Chlorocebus sabaeus Component of oligomeric golgi complex 1 (COG1)

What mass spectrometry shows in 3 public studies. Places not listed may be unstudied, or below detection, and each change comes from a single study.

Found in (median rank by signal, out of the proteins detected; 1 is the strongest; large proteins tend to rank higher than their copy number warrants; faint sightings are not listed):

Vero E6 cells [#1900 of 4000 (1 study)]
Vero E6 cells (Chlorocebus sabaeus with Severe acute respiratory syndrome coronavirus 2) [#2400 of 4300 (2 studies, 2300 to 2400)]
COS-7 cells [#5200 of 7900 (1 study)]